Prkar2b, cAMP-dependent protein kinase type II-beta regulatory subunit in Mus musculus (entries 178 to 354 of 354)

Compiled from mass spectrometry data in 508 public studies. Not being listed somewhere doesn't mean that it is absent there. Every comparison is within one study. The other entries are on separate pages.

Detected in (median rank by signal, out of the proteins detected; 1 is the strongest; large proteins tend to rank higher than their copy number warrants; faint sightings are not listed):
  MIN6 cells; rank 2800 of 5600 (2 studies, 1200 to 4400)
  Hoxb8-derived neutrophils; rank 2400 of 3900 (1 study)
  lung tumor; rank 2500 of 4400 (1 study)
  bone marrow-derived macrophages; rank 3000 of 6200 (8 studies, middle half 2600 to 3800)
  kidney glomerulus; rank 3600 of 8800 (1 study)
  IMG microglial cells; rank 3500 of 8100 (1 study)
  bone marrow inflammatory monocytes; rank 3200 of 6700 (1 study)
  paw skin; rank 3300 of 6900 (2 studies, 3000 to 3600)
  cortical GFP-negative cells; rank 2700 of 4700 (1 study)
  intestine; rank 3500 of 7600 (3 studies, 2900 to 4100)
  anterior presomitic mesoderm; rank 3500 of 7500 (1 study)
  full-grown oocytes; rank 2600 of 4200 (1 study)
  pancreatic epithelial cells; rank 3000 of 5400 (1 study)
  lung adenocarcinoma cells; rank 3000 of 5500 (1 study)
  ileum; rank 3200 of 6100 (1 study)
  calvaria; rank 2800 of 4600 (1 study)
  cytotoxic T cells; rank 3400 of 6700 (4 studies, 3200 to 3700)
  peritoneal mast cells; rank 2900 of 4700 (1 study)
  skin fibroblasts; rank 3100 of 5400 (1 study)
  glomerulus; rank 3400 of 6300 (1 study)
  mammary xenograft tumor (Homo sapiens with Mus musculus); rank 4000 of 8100 (1 study)
  left ventricle; rank 3100 of 4800 (1 study)
  BV-2 cells; rank 4000 of 8100 (1 study)
  right atrium; rank 3300 of 5500 (2 studies, 3100 to 3600)
  posterior presomitic mesoderm; rank 3900 of 7400 (1 study)
  immortalized macrophages; rank 3200 of 4900 (1 study)
  embryo; rank 3500 of 5700 (1 study)
  diaphragm; rank 3700 of 6100 (1 study)
  small intestine; rank 4000 of 6900 (1 study)
  glomeruli; rank 4800 of 9700 (1 study)
  N9 microglia; rank 3900 of 6300 (1 study)
  RAW264.7 cells; rank 3900 of 6200 (1 study)
  cardiac outflow tract; rank 3900 of 6200 (1 study)
  podocytes; rank 4300 of 7400 (1 study)
  hippocampal graft (Homo sapiens with Mus musculus); rank 4400 of 7600 (1 study)
  γδT17 cells; rank 4100 of 6100 (1 study)
  proximal colon; rank 4100 of 5900 (1 study)
  cultured microglia; rank 4500 of 7000 (1 study)
  peritoneal macrophages; rank 4600 of 6800 (1 study)

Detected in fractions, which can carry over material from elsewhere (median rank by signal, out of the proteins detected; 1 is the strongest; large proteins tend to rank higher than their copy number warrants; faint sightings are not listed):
  striatum, synaptosomes; rank 88 of 4300 (2 studies, 83 to 94)
  cortical neuron neurites, neurites; rank 130 of 4500 (1 study)
  cortical neuron soma, soma; rank 200 of 5800 (1 study)
  cerebral cortex, synaptosomes; rank 240 of 8100 (1 study)
  cerebral cortex, cytosol; rank 250 of 8200 (1 study)
  striatum synaptosomes, synaptosomes; rank 140 of 2500 (1 study)
  brain, synaptic vesicles; rank 230 of 3100 (1 study)
  striatum, extracellular vesicles; rank 120 of 790 (1 study)
  striatum, crude synaptosomes; rank 130 of 830 (1 study)
  brain, membranes; rank 280 of 3900 (3 studies, 200 to 440)
  hippocampus, FACS-sorted mossy fiber synaptosomes; rank 240 of 2400 (1 study)
  forebrain, integral membranes; rank 220 of 1900 (1 study)
  hippocampus, cytosol; rank 440 of 7800 (1 study)
  cortical neurons, axons; rank 180 of 1100 (1 study)
  cerebral cortex, synaptoneurosomes; rank 410 of 5500 (2 studies, 340 to 480)
  cerebral cortex, synaptic membranes; rank 190 of 1100 (1 study)
  inferior colliculus, synaptosome-enriched P2 fraction; rank 460 of 4700 (1 study)
  brain microvessels, microvascular fragments; rank 660 of 9100 (1 study)
  brain, extracellular vesicles; rank 280 of 1600 (4 studies, 50 to 590)
  synaptosomes; rank 360 of 2300 (2 studies, 330 to 390)
  cortical neurons, membranes; rank 400 of 2100 (1 study)
  hippocampus, autophagic vesicles; rank 380 of 1800 (1 study)
  hippocampus, synaptic membranes; rank 480 of 2900 (1 study)
  hippocampus, synaptosomes; rank 590 of 4000 (4 studies, 420 to 640)
  brain, mitochondria; rank 480 of 2700 (2 studies, 410 to 560)
  brain, synaptoneurosomes; rank 610 of 4300 (1 study)
  striatum, synaptic membranes; rank 530 of 2700 (2 studies, 400 to 660)
  cerebral cortex, synaptic fraction; rank 430 of 1700 (1 study)
  brain, synaptosomes; rank 480 of 1800 (1 study)
  prefrontal cortex, synaptic membranes; rank 630 of 3100 (1 study)
  gonadal white adipocytes, culture medium; rank 1000 of 6900 (1 study)
  small intestinal epithelial cells, cytosol; rank 900 of 4900 (1 study)
  hippocampus, P2 membrane fraction; rank 710 of 2900 (1 study)
  frontal cortex, synaptosomes; rank 730 of 3000 (1 study)
  brain endothelial cells, extracellular vesicles; rank 960 of 4900 (1 study)
  C2C12 cells, cytoplasm; rank 1200 of 6900 (1 study)
  bone marrow, cytoplasm; rank 1300 of 7300 (1 study)
  gastrocnemius muscle, soluble fraction; rank 1100 of 4300 (1 study)
  lung, nuclear extract; rank 1400 of 7400 (1 study)
  bone marrow neutrophils, neutrophil extracellular traps; rank 1100 of 4600 (1 study)
  small intestinal epithelial cells, membranes; rank 1600 of 6400 (1 study)
  C2C12 cells, nucleus; rank 1600 of 5800 (1 study)
  mesothelial cells, membranes; rank 1700 of 6000 (1 study)
  bone marrow, membranes; rank 2600 of 8900 (1 study)

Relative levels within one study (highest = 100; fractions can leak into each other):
  brain 100, kidney 28, liver 24
  lung 100, kidney 12, thymus 5, spleen 5
  BV-2 cells 100, cultured microglia 65, microglia 18
  cerebral cortex 100, hippocampus 47, cerebellum 35
  brain 100, kidney 17, liver 13
  gonadal adipose tissue 100, subcutaneous white adipose tissue 67, brain 38, bone marrow 11, down to large intestine 3
  dorsal spinal cord 100, dorsal root ganglion 72, sciatic nerve 70, paw skin 18
  fractions of neural stem cells: cytosol 100, whole 78, nucleus 45
  frontal cortex 100, striatum 98, olfactory bulb 81, septum 75, down to cerebellum 15
  fractions of 4T1 cells: large extracellular vesicles 100, small extracellular vesicles 70, 2800 g pellet 68, blebbisomes 30

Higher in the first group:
  sorted CD45-intermediate B220-intermediate IgM-negative pro- and pre-B cell precursors from bone marrow of mice | leukemia with homozygous mutant IL7R vs control pro/pre-B cells | 2.7-fold (n=3)
  mouse CD8 T cells activated and expanded in culture for 8 days | Dot1l knockout vs wild type | 1.5-fold (n=4)
  cultured mouse cells with wild-type ZNG1 | Beng50 vs untreated, wild-type cells | quantified only in WT Beng50 (n=4)
  cultured mouse cells with mutant ZNG1 vs cultured mouse cells with wild-type ZNG1 | ZNG1 mutant vs wild type, both with Beng50 | 1.6-fold (n=4)
  mouse embryonic stem cell-derived gastruloids | 120 h vs 0 h | 3.1-fold (n=3)
  mouse embryonic stem cell-derived gastruloids | 72 h vs 0 h | 2-fold (n=3)
  mouse embryonic stem cell-derived gastruloids | 96 h vs 0 h | 3-fold (n=3)
  inguinal white adipose tissue of adult male C57BL/6J mice | high-fat diet-induced obesity vs chow-fed control | 1.6-fold (n=5)
  liver of male C57BL/6 mice | CCl4 vs olive oil control | 1.4-fold (n=3)
  liver of C57BL/6J mice | 4 weeks vs 1 week of age | 7.4-fold (n=10)
  cytoplasmic fraction of livers from 3-month-old C57BL/6 mice | hepatocyte-specific Atg7 knockout vs control | 8-fold
  cytoplasmic fraction of livers from 3-month-old C57BL/6 mice | hepatocyte Atg7 knockout with p62 S351A vs control | 14-fold
  mouse macrophages in culture | Neisseria OMVs (50 µg/mL, 24 h) vs PBS | 1.8-fold (n=3)
  mouse MH22a hepatoma cells | tirapazamine-resistant subline (kept in 5 µM tirapazamine) vs parental line | 1.6-fold (n=3)
  oocyte-like cells (mini-oocytes) induced in culture from mouse embryonic stem cells vs fully grown oocytes collected from ovaries of mice | 4F mini-oocytes (day 21) vs in vivo fully grown oocytes | 4.2-fold (n=3)
  oocyte-like cells (mini-oocytes) induced in culture from mouse embryonic stem cells vs fully grown oocytes collected from ovaries of mice | 8F mini-oocytes (day 21) vs in vivo fully grown oocytes | 4.2-fold (n=3)
  neocortex lysate of CD-1 mice | E15.5 vs E14 | 2.2-fold (n=3)
  polysome fraction from neocortex of CD-1 mice | E17 vs E15.5 | 1.9-fold (n=3)
  sorted male germ cells from mouse testis | early diplotene vs late pachytene spermatocytes | 11-fold (n=3)
  subcutaneous white adipose tissue of male C57BL/6J mice | cold (5 °C) vs thermoneutral (30 °C), 3 weeks | 1.6-fold (n=5)
  testis of 11-month-old male mice | human aromatase overexpression (AROM+) vs wild type | 2.7-fold (n=3)
  testes of adult mice | Mov10l1 conditional knockout vs littermate control | 2.8-fold (n=5)
  testis of six-week-old male C57 mice | NHWD870 (4 mg/kg, 3 weeks) vs untreated | 1.4-fold (n=3)

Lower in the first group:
  splenic follicular B cells from mice, sorted and activated in culture with anti-IgM and IL-4 for 24 h | Myc knockout vs control | 2.8-fold (n=3)
  membrane fraction of bone marrow cells from INR leukemic mice co-cultured with bone marrow endothelial cells | Compound 27 Elovl1 inhibitor (7 days) vs vehicle | 1.7-fold (n=3)
  primary CD4+ T cells from mice transduced with an empty vector | CD3/CD28 activation for 48 h vs non-stimulated, empty vector | 2.2-fold (n=4)
  mouse embryonic fibroblasts and early iPSC colonies during reprogramming with Yamanaka factors | day 3 vs day 0 of reprogramming, wild-type | 1.6-fold (n=3)
  mouse embryonic fibroblasts and early iPSC colonies during reprogramming with Yamanaka factors | day 3 vs day 0 of reprogramming, CYLD-deficient | 1.6-fold (n=3)
  epididymal visceral white adipose tissue of mice | 8 weeks high-fat diet vs 8 weeks regular chow | 1.7-fold (n=5)
  epididymal visceral white adipose tissue of mice | 4 weeks high-fat diet then 4 weeks chow vs 8 weeks regular chow | 3.9-fold (n=5)
  medium conditioned for 24 h by gonadal white adipose tissue adipocytes from high-fat-diet-fed mice | medium from Atg7 knockout adipocytes vs medium from wild type adipocytes, both on high-fat diet | 1.8-fold (n=4)
  immortalized mouse macrophages with CRISPR MARCKS knockout | LPS (24 h) vs untreated, in MARCKS knockout cells | 3.2-fold (n=3)
  intestinal epithelial cells isolated from the colon of mice | wild-type Citrobacter rodentium infection vs uninfected | 2.3-fold (n=2)
  Lin-negative leukemia stem cells sorted from spleens of leukemic mice | Slc6a6 (TauT) knockout vs wild type | 1.6-fold (n=5)
  liver of female Lal-/- (lysosomal acid lipase-deficient) mice | lanifibranor (30 mg/kg, 21 days) vs vehicle | 2.7-fold (n=4)
  cytoplasmic fraction of livers from 3-month-old C57BL/6 mice | p62 T352A knock-in vs p62 wild type, both with hepatocyte Atg7 knockout | 3.3-fold
  cultured primary mouse mast cells | IL-4 vs untreated | 1.7-fold (n=4)
  cultured primary mouse mast cells | IgE and IL-4 vs untreated | 1.7-fold (n=4)
  cultured primary mouse mast cells | IL-4 and IL-33 vs untreated | 1.9-fold (n=4)
  cultured primary mouse mast cells | IgE, IL-4 and IL-33 vs untreated | 1.6-fold (n=4)
  allograft tumors of mouse melanoma cells grown in C57BL/6 mice | Ndufs4 knockout vs non-targeting control | 1.6-fold (n=4)
  pancreatic islets of female mice | beta-cell Vps41 knockout vs floxed control | 1.6-fold (n=3)
  sorted blood reticulocytes of mice | Maea conditional knockout (Vav1-Cre) vs wild type | 1.3-fold (n=2)
  sciatic nerve of 4-week-old female mice | spared nerve injury vs sham surgery, 14 days after | 1.9-fold (n=5)
  sciatic nerve of 4-week-old male mice | spared nerve injury vs sham surgery, 14 days after | 1.9-fold (n=6)
  sorted male germ cells from mouse testis | zygotene vs leptotene spermatocytes | 2.2-fold (n=3)
  in vitro polarised CD4+ T cells from spleen and lymph nodes of mice | pathogenic Th2 (TSLP + anti-GITR) vs classical Th2 polarisation, in HDAC1 knockout cells | 1.4-fold (n=4)

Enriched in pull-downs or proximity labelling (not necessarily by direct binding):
  streptavidin pull-downs from brainstem of adult mice | TH-Cre;Rosa26-TurboID biotinylated-protein pull-down vs wild-type without TurboID | 2.3-fold (n=3)
  streptavidin pull-downs from mouse MuTuDC dendritic cells expressing TurboID-IRAP | biotin added vs no biotin, after yeast cell uptake | quantified only in with biotin (n=4)
  streptavidin pull-downs from plantar paw skin of adult mice fed biotin water | Advillin-Cre TurboID vs Cre-negative control, both given biotin water | quantified only in TurboID peripheral terminals (n=9)
  streptavidin pull-downs from ventral midbrain of adult mice with APEX2 expressed in dopaminergic neurons | APEX2 labeling vs APEX2-negative control | quantified only in VM APEX2 (n=4)

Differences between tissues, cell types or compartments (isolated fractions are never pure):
  Mus musculus | brain capillary fraction vs whole brain lysate | 12-fold lower (n=4)
  Mus musculus | isolated brain endothelial cells vs full brain tissue | 2.6-fold lower (n=4)
  Mus musculus synaptic membranes | cerebellum vs hippocampus, males | 3.3-fold lower (n=4)
  Mus musculus | cerebellum vs frontal cortex | 6.4-fold lower (n=8)
  Mus musculus | GFP-positive interneurons vs GFP-negative cells, both from sham mice | 1.7-fold higher (n=6)
  Mus musculus | hippocampus vs cerebral cortex | 2.4-fold lower (n=16)
  Mus musculus | kidney vs brain | 3.6-fold lower (n=2)
  Mus musculus | kidney vs brain | 6.1-fold lower (n=2)
  Mus musculus | liver vs brain | 4.2-fold lower (n=2)
  Mus musculus | liver vs brain | 7.9-fold lower (n=2)
  Mus musculus | lung vs kidney | 7.4-fold higher (n=3)
  Mus musculus nuclear extract | lung vs liver, ZT7 | 9.8-fold higher (n=3)
  Mus musculus nuclear extract | lung vs liver, ZT10 | 7.5-fold higher (n=3)
  mouse neural stem cells | nucleus vs whole cell input | 1.7-fold lower (n=4)
  mouse neural stem cells | nucleus vs cytosol | 2.2-fold lower (n=4)
  Mus musculus | pDC vs cDC1 | 1.9-fold higher (n=4)
  Mus musculus | pDC vs cDC2 | 1.8-fold higher (n=4)
  heart tissue of mice | right atrium vs right ventricle | 2.3-fold higher (n=3)
  soleus muscle of mice, dissected into parts | tendon vs central muscle | 12-fold higher (n=4)
  soleus muscle of mice, dissected into parts | tendon vs muscle-tendon junction | 8.6-fold higher (n=4)

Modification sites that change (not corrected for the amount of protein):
  S112 phosphorylation (P31324): mouse 3T3-L1 adipocytes differentiated in culture | TNF vs untreated, both insulin-stimulated | 1.8-fold lower (n=4)
  S112 phosphorylation (P31324): mouse Ba/F3 pro-B cells expressing JAK2 V617F | Ybx1 shRNA knockdown vs non-targeting shRNA | 1.5-fold higher (n=4)
  S112 phosphorylation (P31324): mouse Ba/F3 cells expressing FLT3-ITD with the insertion in the juxtamembrane domain | quizartinib (24 h) vs untreated | 2-fold higher (n=4)
  S112 phosphorylation (P31324): mouse embryonic stem cells (E14TG2a) differentiated towards epiblast-like cells | 72 h of epiblast-like cell induction vs untreated | 4.9-fold higher (n=4)
  S112 phosphorylation (P31324): quiescent primary lung fibroblasts from mice, grown to confluence in culture | 32 °C vs 37 °C, both in 350 mOsm/l medium | 1.5-fold lower (n=2)
  S112 phosphorylation (P31324): mouse NMuMG mammary epithelial cells stably expressing the indicated construct | full-length Fgfr2 overexpression vs GFP | 1.8-fold higher (n=4)
  S83 phosphorylation (P31324): mouse Ba/F3 pro-B cells expressing JAK2 V617F | MEK inhibitor vs DMSO | 3.7-fold lower (n=4)
  S83 phosphorylation (P31324): mouse NMuMG mammary epithelial cells stably expressing the indicated construct | full-length Fgfr2 overexpression vs GFP | 1.6-fold higher (n=4)
  S83 and/or S85 phosphorylation (P31324): mouse 3T3-L1 adipocytes differentiated in culture | dexamethasone vs untreated, both insulin-stimulated | 1.9-fold lower (n=4)
  S83 and/or S85 phosphorylation (P31324): quiescent primary lung fibroblasts from mice, grown to confluence in culture | 450 mOsm/l medium vs 350 mOsm/l control, both at 37 °C | 1.3-fold higher (n=2)
  S85 phosphorylation (P31324): mouse Ba/F3 pro-B cells expressing JAK2 V617F | MEK inhibitor vs DMSO | 3.3-fold lower (n=4)
  S85 phosphorylation (P31324): mouse NMuMG mammary epithelial cells stably expressing the indicated construct | full-length Fgfr2 overexpression vs GFP | 1.5-fold higher (n=4)
  Y118 phosphorylation (P31324): mouse 3T3-L1 adipocytes differentiated in culture | dexamethasone vs untreated, both insulin-stimulated | 2.6-fold lower (n=4)